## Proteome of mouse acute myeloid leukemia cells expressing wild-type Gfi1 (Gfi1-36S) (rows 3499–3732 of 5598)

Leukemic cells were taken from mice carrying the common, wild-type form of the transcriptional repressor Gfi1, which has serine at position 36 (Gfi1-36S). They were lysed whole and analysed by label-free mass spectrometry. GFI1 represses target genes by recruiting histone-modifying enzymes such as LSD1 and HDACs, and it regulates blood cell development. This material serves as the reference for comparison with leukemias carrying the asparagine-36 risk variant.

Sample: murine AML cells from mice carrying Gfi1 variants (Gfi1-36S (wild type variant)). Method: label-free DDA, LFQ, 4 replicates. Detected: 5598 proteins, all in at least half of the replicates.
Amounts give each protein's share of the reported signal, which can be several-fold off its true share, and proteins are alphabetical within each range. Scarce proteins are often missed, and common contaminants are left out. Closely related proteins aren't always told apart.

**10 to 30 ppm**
A630001G21Rik – RIKEN cDNA A630001G21 gene
Aak1 – AP2-associated protein kinase 1
Abcd3 – ATP-binding cassette sub-family D member 3
Adam17 – Disintegrin and metalloproteinase domain-containing protein 17
Adar – Double-stranded RNA-specific adenosine deaminase
Adgre1 – Adhesion G protein-coupled receptor E1
Aftph – Aftiphilin
Alad – Delta-aminolevulinic acid dehydratase
Aldh1l1 – Cytosolic 10-formyltetrahydrofolate dehydrogenase
Alox5 – Polyunsaturated fatty acid 5-lipoxygenase
Armc1 – Armadillo repeat-containing protein 1
Atp11c – Phospholipid-transporting ATPase 11C
Aurka – Aurora kinase A
B3GNT2 – N-acetyllactosaminide beta-1,3-N-acetylglucosaminyltransferase 2
Baz2a – Bromodomain adjacent to zinc finger domain protein 2A
Bloc1s5 – Biogenesis of lysosome-related organelles complex 1 subunit 5
Bnip1 – Vesicle transport protein SEC20
Borcs6 – BLOC-1-related complex subunit 6
Brd8 – Bromodomain-containing protein 8
C2cd5 – C2 domain-containing protein 5
Camp – Cathelicidin antimicrobial peptide
Carnmt1 – Carnosine N-methyltransferase
Ccdc6 – Coiled-coil domain-containing protein 6
Cdk12 – Cyclin-dependent kinase 12
Cdk19 – Cyclin-dependent kinase 19
Cdk5 – Cyclin-dependent kinase 5
Cdk9 – Cyclin-dependent kinase 9
Cebpb – CCAAT/enhancer-binding protein beta
Cep43 – Centrosomal protein 43
Cgas – Cyclic GMP-AMP synthase
Cip2a – Protein CIP2A
Ckm – Creatine kinase M-type
Clec7a – C-type lectin domain family 7 member A
Clpb – Mitochondrial disaggregase
Clptm1l – Lipid scramblase CLPTM1L
Cmip – C-Maf-inducing protein
Cog3 – Conserved oligomeric Golgi complex subunit 3
Cog4 – Conserved oligomeric Golgi complex subunit 4
Commd6 – COMM domain-containing protein 6
Coq8b – Atypical kinase COQ8B, mitochondrial
Cpsf4 – Cleavage and polyadenylation specificity factor subunit 4
Csf2ra – Granulocyte-macrophage colony-stimulating factor receptor subunit alpha
Csgalnact2 – Chondroitin sulfate N-acetylgalactosaminyltransferase 2
Cst3 – Cystatin-C
Cutc – Copper homeostasis protein cutC homolog
Ddx41 – Probable ATP-dependent RNA helicase DDX41
Degs1 – Sphingolipid delta(4)-desaturase DES1
Dennd10 – DENN domain-containing protein 10
Derpc – Decreased expression in renal and prostate cancer protein
Dicer1 – Endoribonuclease Dicer
Dimt1 – Dimethyladenosine transferase
Dip2b – Disco-interacting protein 2 homolog B
Dnajb12 – DnaJ homolog subfamily B member 12
Dnmt3a – DNA (cytosine-5)-methyltransferase 3A
Dok1 – Docking protein 1
Dpp8 – Dipeptidyl peptidase 8
Eci2 – Enoyl-CoA delta isomerase 2
Eif2s3y – Eukaryotic translation initiation factor 2 subunit 3, Y-linked
Eif4a2 – Eukaryotic initiation factor 4A-II
Eif4e3 – Eukaryotic translation initiation factor 4E type 3
Esyt2 – Extended synaptotagmin-2
Eya3 – Protein phosphatase EYA3
Fam117a – Protein FAM117A
Fam91a1 – Protein FAM91A1
Fcho2 – F-BAR domain only protein 2
Fgd2 – FYVE, RhoGEF and PH domain-containing protein 2
Fibp – Acidic fibroblast growth factor intracellular-binding protein
Fig4 – Polyphosphoinositide phosphatase
FRRS1 – Ferric-chelate reductase 1
Gabarapl2 – Gamma-aminobutyric acid receptor-associated protein-like 2
Gabpb1 – GA-binding protein subunit beta-1
Gabpb2 – GA-binding protein subunit beta-2
Gale – UDP-glucose 4-epimerase
Galnt7 – N-acetylgalactosaminyltransferase 7
Gclm – Glutamate--cysteine ligase regulatory subunit
Gins3 – DNA replication complex GINS protein PSF3
Gng5 – Guanine nucleotide-binding protein G(I)/G(S)/G(O) subunit gamma-5
Gnl1 – Guanine nucleotide-binding protein-like 1
Gnpnat1 – Glucosamine 6-phosphate N-acetyltransferase
Golga4 – Golgin subfamily A member 4
Gsdme – Gasdermin-E
Gstm4 – Glutathione S-transferase Mu 4
Gstt2 – Glutathione S-transferase theta-2
Gstz1 – Maleylacetoacetate isomerase
H2-Q7/H2-Q9 – H-2 class I histocompatibility antigen, Q7 alpha chain
Hdac3 – Histone deacetylase 3
Hddc2 – 5'-deoxynucleotidase HDDC2
Hmg20a – High mobility group protein 20A
Hmox1 – Heme oxygenase 1
Hopx – Homeodomain-only protein
Hps6 – BLOC-2 complex member HPS6
Icam2 – Intercellular adhesion molecule 2
Ier3ip1 – Immediate early response 3-interacting protein 1
Imp4 – U3 small nucleolar ribonucleoprotein protein IMP4
Ints8 – Integrator complex subunit 8
Itm2b – Integral membrane protein 2B
Kifbp – KIF-binding protein
Lamtor2 – Ragulator complex protein LAMTOR2
Lpp – Lipoma-preferred partner homolog
Lrmda – Leucine-rich melanocyte differentiation-associated protein
Lrrc25 – Leucine-rich repeat-containing protein 25
Man1b1 – Endoplasmic reticulum mannosyl-oligosaccharide 1,2-alpha-mannosidase
Maz – Myc-associated zinc finger protein
Mecp2 – Methyl-CpG-binding protein 2
Med24 – Mediator of RNA polymerase II transcription subunit 24
Med8 – Mediator of RNA polymerase II transcription subunit 8
Mettl1 – tRNA (guanine-N(7)-)-methyltransferase
Mettl13 – eEF1A lysine and N-terminal methyltransferase
Mettl2 – tRNA N(3)-cytidine methyltransferase METTL2
Mgat5 – Alpha-1,6-mannosylglycoprotein 6-beta-N-acetylglucosaminyltransferase A
Mier1 – Mesoderm induction early response protein 1
Mios – GATOR2 complex protein MIOS
Mipep – Mitochondrial intermediate peptidase
Mkrn2 – E3 ubiquitin-protein ligase makorin-2
Mlh1 – DNA mismatch repair protein Mlh1
Mob3a – MOB kinase activator 3A
Mrgbp – MRG/MORF4L-binding protein
Mrpl15 – Large ribosomal subunit protein uL15m
Mrpl4 – Large ribosomal subunit protein uL4m
Mrps18b – Small ribosomal subunit protein mS40
Mrps25 – Small ribosomal subunit protein mS25
Mta1 – Metastasis-associated protein MTA1
Mtmr9 – Myotubularin-related protein 9
Mvd – Diphosphomevalonate decarboxylase
Mycbp2 – E3 ubiquitin-protein ligase MYCBP2
Myd88 – Myeloid differentiation primary response protein MyD88
Myl3 – Myosin light chain 3
Nadk2 – NAD kinase 2, mitochondrial
Ncoa3 – Nuclear receptor coactivator 3
Ndufb11 – NADH dehydrogenase [ubiquinone] 1 beta subcomplex subunit 11, mitochondrial
Ndufb3 – NADH dehydrogenase [ubiquinone] 1 beta subcomplex subunit 3
Nfatc1 – Nuclear factor of activated T-cells, cytoplasmic 1
Nfkb2 – Nuclear factor NF-kappa-B p100 subunit
Numb – Protein numb homolog
Ogfod1 – Prolyl 3-hydroxylase OGFOD1
Orc2 – Origin recognition complex subunit 2
Paip1 – Polyadenylate-binding protein-interacting protein 1
Pan2 – PAN2-PAN3 deadenylation complex catalytic subunit Pan2
Parp10 – Protein mono-ADP-ribosyltransferase PARP10
Pde6d – Retinal rod rhodopsin-sensitive cGMP 3',5'-cyclic phosphodiesterase subunit delta
Pea15 – Astrocytic phosphoprotein PEA-15
Pex11b – Peroxisomal membrane protein 11B
Pex14 – Peroxisomal membrane protein PEX14
Pfdn4 – Prefoldin subunit 4
Phkb – Phosphorylase b kinase regulatory subunit beta
Phkg2 – Phosphorylase b kinase gamma catalytic chain, liver/testis isoform
Pilra – Paired immunoglobulin-like type 2 receptor alpha
Pip4p1 – Type 1 phosphatidylinositol 4,5-bisphosphate 4-phosphatase
Pld3 – 5'-3' exonuclease PLD3
Pogz – Pogo transposable element with ZNF domain
Polr1d – DNA-directed RNA polymerases I and III subunit RPAC2
Pomp – Proteasome maturation protein
Ppp2r5c – Serine/threonine-protein phosphatase 2A 56 kDa regulatory subunit gamma isoform
Ppp4r3b – Serine/threonine-protein phosphatase 4 regulatory subunit 3B
Prcc – Papillary Renal Cell carcinoma (Translocation-associated)
Prkd2 – Serine/threonine-protein kinase D2
Psen1/Psen2 – Presenilin-1
Q8C5K5 – Uncharacterized protein CXorf38 homolog
Q9D937 – Uncharacterized protein C11orf98 homolog
Rala – Ras-related protein Ral-A
Ramac – RNA guanine-N7 methyltransferase activating subunit
Ranbp10 – Ran-binding protein 10
Rdh11 – Retinol dehydrogenase 11
Rdh14 – Retinol dehydrogenase 14
Relch – RAB11-binding protein RELCH
Rfx5 – DNA-binding protein Rfx5
Rgs19 – Regulator of G-protein signaling 19
Rmdn3 – Regulator of microtubule dynamics protein 3
Rngtt – mRNA-capping enzyme
rp9 – Retinitis pigmentosa 9 protein homolog
Rrp8 – Ribosomal RNA-processing protein 8
Scaf4 – SR-related and CTD-associated factor 4
Scyl3 – Protein-associating with the carboxyl-terminal domain of ezrin
Sdhd – Succinate dehydrogenase [ubiquinone] cytochrome b small subunit, mitochondrial
Sema4d – Semaphorin-4D
Setd1a – Histone-lysine N-methyltransferase SETD1A
Setx – Probable helicase senataxin
Sirt1 – NAD-dependent protein deacetylase sirtuin-1
Slc16a1 – Monocarboxylate transporter 1
Slc29a3 – Equilibrative nucleoside transporter 3
Smad4 – Mothers against decapentaplegic homolog 4
Smim11 – Small integral membrane protein 11
Smyd2 – N-lysine methyltransferase SMYD2
Spast – Spastin
Sqstm1 – Sequestosome-1
Srp19 – Signal recognition particle 19 kDa protein
Ssr3 – Translocon-associated protein subunit gamma
Stfa2 – Stefin-2
Stx18 – Syntaxin-18
Sugp1 – SURP and G-patch domain-containing protein 1
Suox – Sulfite oxidase, mitochondrial
Svil – Supervillin
Swi5 – DNA repair protein SWI5 homolog
Synj2bp – Synaptojanin-2-binding protein
Syvn1 – E3 ubiquitin-protein ligase synoviolin
Taf1 – Transcription initiation factor TFIID subunit 1
Tasor – Protein TASOR
Tbcel – Tubulin-specific chaperone cofactor E-like protein
Tbl1x – F-box-like/WD repeat-containing protein TBL1X
Tdp1 – Tyrosyl-DNA phosphodiesterase 1
Telo2 – Telomere length regulation protein TEL2 homolog
Them6 – Protein THEM6
Tifa – TRAF-interacting protein with FHA domain-containing protein A
Tmem160 – Transmembrane protein 160
Tomm7 – Mitochondrial import receptor subunit TOM7 homolog
Trim12c – Tripartite motif-containing 12C
Trim56 – E3 ubiquitin-protein ligase TRIM56
Trim65 – E3 ubiquitin-protein ligase TRIM65
Tsc2 – Tuberin
Tspan14 – Tetraspanin-14
Ttc5 – Tetratricopeptide repeat protein 5
Ttf2 – Transcription termination factor 2
Tyw1 – S-adenosyl-L-methionine-dependent tRNA 4-demethylwyosine synthase TYW1
Ube2g1 – Ubiquitin-conjugating enzyme E2 G1
Ube3c – Ubiquitin-protein ligase E3C
Ubl7 – Ubiquitin-like protein 7
Uhrf2 – E3 ubiquitin-protein ligase UHRF2
Unc119b – Protein unc-119 homolog B
Unk – RING finger protein unkempt homolog
Uprt – Uracil phosphoribosyltransferase homolog
Urm1 – Ubiquitin-related modifier 1
Uvrag – UV radiation resistance-associated protein
Vamp7 – Vesicle-associated membrane protein 7
Vps26c – Vacuolar protein sorting-associated protein 26C
Washc1 – WASH complex subunit 1
Wls – Protein wntless homolog
Xpo6 – Exportin-6
Yars2 – Tyrosine--tRNA ligase, mitochondrial
Ythdf1 – YTH domain-containing family protein 1
Zbtb8os – Protein archease
Zc3h6 – Zinc finger CCCH domain-containing protein 6
Zfpl1 – Zinc finger protein-like 1
Znf330 – Zinc finger protein 330
Znf592 – Zinc finger protein 592